# disA DNA integrity scanning protein DisA, Mycobacterium tuberculosis [P9WNW5]

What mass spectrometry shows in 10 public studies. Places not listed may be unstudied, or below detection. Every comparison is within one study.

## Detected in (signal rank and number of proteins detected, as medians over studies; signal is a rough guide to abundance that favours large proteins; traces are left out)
- cultured cells | no. 970 of 2100 (9 studies, middle half 930 to 1300)

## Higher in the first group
- zinc-limited vs zinc-replete medium [Mycobacterium tuberculosis H37Rv cultures in Sauton's medium]: quantified only in Zn limited (n=3)
- corramycin (0.125x MIC, 5 d) vs DMSO [Mycobacterium tuberculosis H37Ra cells grown in 7H9 medium with OADC]: 3.5-fold (n=4)